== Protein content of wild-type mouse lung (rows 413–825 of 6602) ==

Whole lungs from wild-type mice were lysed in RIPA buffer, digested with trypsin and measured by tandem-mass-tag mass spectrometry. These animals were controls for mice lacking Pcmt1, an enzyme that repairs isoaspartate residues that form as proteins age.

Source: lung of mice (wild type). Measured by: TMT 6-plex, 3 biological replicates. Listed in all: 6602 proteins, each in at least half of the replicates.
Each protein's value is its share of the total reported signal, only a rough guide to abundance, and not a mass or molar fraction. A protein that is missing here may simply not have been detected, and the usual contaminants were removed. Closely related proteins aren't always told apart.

413. Rpl10; 0.051%
414. Atic; 0.051%
415. Xpnpep1; 0.051%
416. Xpo1; 0.051%
417. Iars1; 0.051%
418. Sptbn1; 0.051%
419. Adh5; 0.051%
420. Sacm1l; 0.05%
421. Gcn1; 0.05%
422. Hsd11b1; 0.05%
423. Pgm5; 0.05%
424. H1-0; 0.05%
425. Sars1; 0.05%
426. Fbln5; 0.049%
427. Pitpna; 0.049%
428. Picalm; 0.049%
429. H1-4; 0.049%
430. Nes; 0.049%
431. Pura; 0.049%
432. Lasp1; 0.049%
433. Calu; 0.049%
434. Pcca; 0.049%
435. Matr3; 0.049%
436. Slco2a1; 0.049%
437. Dnm2; 0.049%
438. Vps13c; 0.049%
439. St13; 0.049%
440. Hnrnpl; 0.048%
441. Maob; 0.048%
442. Ca4; 0.048%
443. Elavl1; 0.048%
444. Hpgd; 0.048%
445. Psma6; 0.048%
446. Dld; 0.048%
447. Gstt1; 0.048%
448. Usp9x; 0.048%
449. Gpd2; 0.047%
450. Psme2; 0.047%
451. Ckap5; 0.047%
452. Fhod1; 0.047%
453. Scarb2; 0.047%
454. Alcam; 0.047%
455. Ddx46; 0.047%
456. Atp5pb; 0.047%
457. Cdc42bpb; 0.047%
458. Postn; 0.047%
459. Ap1b1; 0.047%
460. Rpl10a; 0.047%
461. Etfa; 0.047%
462. Acad9; 0.047%
463. Ckm; 0.047%
464. Maoa; 0.047%
465. G6pdx; 0.047%
466. Itga6; 0.047%
467. Psmd12; 0.047%
468. Impa1; 0.046%
469. Cttn; 0.046%
470. Ssb; 0.046%
471. Tubb4b; 0.046%
472. Mta2; 0.046%
473. Hdgf; 0.046%
474. Rpl32; 0.046%
475. Sf3b1; 0.046%
476. Gdi1; 0.046%
477. Cp; 0.046%
478. Nup93; 0.046%
479. Dpysl3; 0.046%
480. Rigi; 0.045%
481. C5; 0.045%
482. H4c1; 0.045%
483. Cpt1a; 0.045%
484. Stat3; 0.045%
485. Snx2; 0.045%
486. Ranbp2; 0.045%
487. Gimap4; 0.045%
488. Acsl1; 0.045%
489. Suclg1; 0.045%
490. Psma3; 0.045%
491. Sdhb; 0.045%
492. Clip1; 0.044%
493. Ptgis; 0.044%
494. Ppp1r12a; 0.044%
495. Anxa7; 0.044%
496. Eif2s1; 0.044%
497. Septin8; 0.044%
498. Aox3; 0.044%
499. Serpinc1; 0.044%
500. Eif5a; 0.044%
501. Col14a1; 0.044%
502. Rcn1; 0.044%
503. Psmc3; 0.043%
504. Ctsh; 0.043%
505. Cbr1; 0.043%
506. Dlst; 0.043%
507. Atp5po; 0.043%
508. Kank3; 0.043%
509. Lgals1; 0.043%
510. Fabp5; 0.043%
511. Psmd6; 0.043%
512. Dhx15; 0.043%
513. Rai14; 0.043%
514. Arhgdib; 0.043%
515. Hcfc1; 0.043%
516. Cse1l; 0.043%
517. Nars1; 0.042%
518. Parva; 0.042%
519. Flot2; 0.042%
520. Farp1; 0.042%
521. Pea15; 0.042%
522. Kank2; 0.042%
523. Eml1; 0.042%
524. Khsrp; 0.042%
525. Rpl23a; 0.042%
526. Lum; 0.042%
527. Cltb; 0.042%
528. Ptk7; 0.042%
529. Atxn10; 0.042%
530. Rpl35a; 0.042%
531. Add1; 0.041%
532. Rpsa; 0.041%
533. Kif5b; 0.041%
534. Cpne1; 0.041%
535. Lrpap1; 0.041%
536. Eef1b; 0.041%
537. Oxct1; 0.041%
538. Psmc4; 0.041%
539. Psma7; 0.041%
540. Cad; 0.041%
541. Cox4i1; 0.041%
542. Aldh3a2; 0.041%
543. Swap70; 0.041%
544. Eif2s3x; 0.041%
545. Pald1; 0.041%
546. Yars1; 0.041%
547. Bgn; 0.041%
548. Nampt; 0.041%
549. Lama4; 0.04%
550. Atox1; 0.04%
551. Lrrc59; 0.04%
552. Iars2; 0.04%
553. Ppid; 0.04%
554. Cox6c; 0.04%
555. Rpl15; 0.04%
556. Ass1; 0.04%
557. Rnpep; 0.04%
558. Aldh7a1; 0.04%
559. Myh10; 0.04%
560. Ak3; 0.04%
561. H1-5; 0.04%
562. Flii; 0.04%
563. Gars1; 0.04%
564. Me1; 0.04%
565. Nedd4; 0.039%
566. Aldh9a1; 0.039%
567. Trim28; 0.039%
568. Arap1; 0.039%
569. Snx6; 0.039%
570. Nckap1; 0.039%
571. Slc44a2; 0.039%
572. Rad23b; 0.039%
573. Gvin1; 0.039%
574. Snx5; 0.039%
575. Dnajc3; 0.039%
576. Npc2; 0.038%
577. Sod2; 0.038%
578. Naga; 0.038%
579. Nucb1; 0.038%
580. Nebl; 0.038%
581. Rpl17; 0.038%
582. Psmc6; 0.038%
583. Coro1c; 0.038%
584. Septin2; 0.038%
585. Cotl1; 0.038%
586. Ahsg; 0.038%
587. Dock4; 0.038%
588. Clic1; 0.038%
589. Gstk1; 0.038%
590. Nrp1; 0.038%
591. Atl3; 0.038%
592. Rab12; 0.038%
593. Purb; 0.038%
594. Apmap; 0.037%
595. Rock2; 0.037%
596. Psmd14; 0.037%
597. Plin3; 0.037%
598. Eif5; 0.037%
599. Fmo3; 0.037%
600. Hmgb2; 0.037%
601. Vwf; 0.037%
602. Dpep1; 0.037%
603. Clic3; 0.037%
604. Serpinb1a; 0.037%
605. Ykt6; 0.037%
606. Pzp; 0.037%
607. Ndufv1; 0.037%
608. Uap1l1; 0.036%
609. Hcls1; 0.036%
610. Eif4g2; 0.036%
611. Atp2a3; 0.036%
612. Cyfip1; 0.036%
613. Rps26; 0.036%
614. Ipo5; 0.036%
615. Rpl27; 0.036%
616. Lmcd1; 0.036%
617. Eif2s2; 0.036%
618. Prkar2a; 0.036%
619. Isoc1; 0.036%
620. Eif4a1; 0.036%
621. Ap3d1; 0.036%
622. Spon1; 0.036%
623. Rps15a; 0.036%
624. Igf2r; 0.036%
625. Pecam1; 0.035%
626. Stt3a; 0.035%
627. Nnt; 0.035%
628. Dbi; 0.035%
629. Rasip1; 0.035%
630. Cyp2b10; 0.035%
631. Ppp1r7; 0.035%
632. Itgb2; 0.035%
633. Mapre1; 0.035%
634. Hsd17b11; 0.035%
635. Syne2; 0.035%
636. Hnrnpab; 0.035%
637. Blvrb; 0.035%
638. Vdac3; 0.035%
639. Cdh1; 0.035%
640. Tpr; 0.035%
641. Eml2; 0.035%
642. Dync1li1; 0.035%
643. Lonp1; 0.035%
644. Gss; 0.035%
645. Gclc; 0.035%
646. Gart; 0.034%
647. Col6a1; 0.034%
648. Aldh3a1; 0.034%
649. Vps29; 0.034%
650. Rpl24; 0.034%
651. Abca3; 0.034%
652. Rpl8; 0.034%
653. Rhoa; 0.034%
654. Uqcrb; 0.034%
655. Chd4; 0.034%
656. Cnn1; 0.034%
657. Atp8a1; 0.034%
658. Psmd7; 0.034%
659. Ap3b1; 0.034%
660. Sf3a1; 0.034%
661. Ctsb; 0.034%
662. Ndufs2; 0.034%
663. Aars1; 0.034%
664. Sorbs3; 0.034%
665. Csde1; 0.034%
666. Tars1; 0.034%
667. Dock1; 0.034%
668. Lman2; 0.034%
669. Copg1; 0.034%
670. Cd38; 0.034%
671. Sod3; 0.034%
672. Thop1; 0.034%
673. Tpd52l2; 0.033%
674. Ctsc; 0.033%
675. Hspg2; 0.033%
676. Hip1; 0.033%
677. Gna13; 0.033%
678. Slmap; 0.033%
679. Chi3l1; 0.033%
680. Tpt1; 0.033%
681. Eif3e; 0.033%
682. Apoa4; 0.033%
683. Rps21; 0.033%
684. Itgav; 0.033%
685. Rps17; 0.033%
686. Erp44; 0.033%
687. Ppa1; 0.033%
688. Mgst1; 0.033%
689. Rpl23; 0.033%
690. Uba2; 0.033%
691. Sqor; 0.033%
692. Tmod3; 0.033%
693. Dnpep; 0.033%
694. Lars1; 0.033%
695. Arl6ip5; 0.033%
696. Rpl30; 0.033%
697. Pak2; 0.033%
698. Esyt2; 0.032%
699. Hint1; 0.032%
700. Gorasp2; 0.032%
701. Dpp3; 0.032%
702. Ppm1f; 0.032%
703. Eif3d; 0.032%
704. Cops2; 0.032%
705. Strap; 0.032%
706. Hars1; 0.032%
707. Elob; 0.032%
708. Idh3g; 0.032%
709. Mb; 0.032%
710. Asah1; 0.032%
711. Pmm2; 0.032%
712. Cdc42; 0.032%
713. Ube2n; 0.032%
714. Mapre2; 0.032%
715. Cgn; 0.032%
716. Srsf2; 0.032%
717. Ap1g1; 0.032%
718. Clint1; 0.032%
719. Ces1c; 0.032%
720. Nipsnap2; 0.032%
721. Ptgs1; 0.032%
722. Rbm39; 0.032%
723. Ruvbl2; 0.032%
724. Capg; 0.032%
725. Spr; 0.031%
726. Rpl19; 0.031%
727. Ttr; 0.031%
728. Cd2ap; 0.031%
729. Nudc; 0.031%
730. Got1; 0.031%
731. Pfkl; 0.031%
732. Paics; 0.031%
733. Aldh4a1; 0.031%
734. Psmb8; 0.031%
735. Patj; 0.031%
736. Ptgfrn; 0.031%
737. Glo1; 0.031%
738. Aifm1; 0.031%
739. Rsu1; 0.031%
740. Psmc5; 0.031%
741. Glg1; 0.031%
742. Lima1; 0.031%
743. Ide; 0.031%
744. Atp1b3; 0.031%
745. Tspan8; 0.031%
746. Cd93; 0.031%
747. Pcbp1; 0.031%
748. Tgfb1i1; 0.031%
749. Ugp2; 0.031%
750. Dhrs1; 0.031%
751. Otub1; 0.031%
752. Eif3l; 0.031%
753. Sh3bgrl; 0.031%
754. Psmb3; 0.031%
755. Rcc2; 0.031%
756. Slc25a24; 0.03%
757. Psmb7; 0.03%
758. Psmb5; 0.03%
759. Thbd; 0.03%
760. Ssr4; 0.03%
761. Srp54; 0.03%
762. Nme2; 0.03%
763. Asph; 0.03%
764. Psmd8; 0.03%
765. Marcks; 0.03%
766. Acsf2; 0.03%
767. Diaph2; 0.03%
768. Ola1; 0.03%
769. Tln2; 0.03%
770. Rpl28; 0.03%
771. Nceh1; 0.03%
772. Tcerg1; 0.03%
773. Cox5b; 0.03%
774. Rpl22; 0.03%
775. B2m; 0.03%
776. Qdpr; 0.03%
777. Arhgef12; 0.03%
778. Fabp4; 0.03%
779. Cspg4; 0.03%
780. Dync1i2; 0.029%
781. Usp14; 0.029%
782. Tmx3; 0.029%
783. Fabp3; 0.029%
784. Ptpn1; 0.029%
785. Ccar2; 0.029%
786. Gstm5; 0.029%
787. Aldh1l1; 0.029%
788. Mapk3; 0.029%
789. Pspc1; 0.029%
790. Ptpn6; 0.029%
791. Grb2; 0.029%
792. Puf60; 0.029%
793. Ppp6c; 0.029%
794. Ddx39b; 0.029%
795. Nomo1; 0.029%
796. Cpt2; 0.029%
797. Slc25a11; 0.029%
798. Ogn; 0.029%
799. FAM120A; 0.029%
800. Lcn2; 0.029%
801. Ist1; 0.029%
802. Icam1; 0.029%
803. Gmfb; 0.029%
804. Srpra; 0.029%
805. Rps6; 0.029%
806. Eif3j1; 0.029%
807. Prkar1a; 0.029%
808. Raly; 0.029%
809. Fgg; 0.029%
810. Prdx3; 0.029%
811. S100a13; 0.029%
812. Acot7; 0.029%
813. Bzw1; 0.029%
814. Ppp3ca; 0.029%
815. Lims1; 0.029%
816. Mtap; 0.028%
817. Rps10; 0.028%
818. Sbds; 0.028%
819. Txndc5; 0.028%
820. Mme; 0.028%
821. Gpx1; 0.028%
822. Ddah2; 0.028%
823. Ywhag; 0.028%
824. Krt18; 0.028%
825. Atp1b1; 0.028%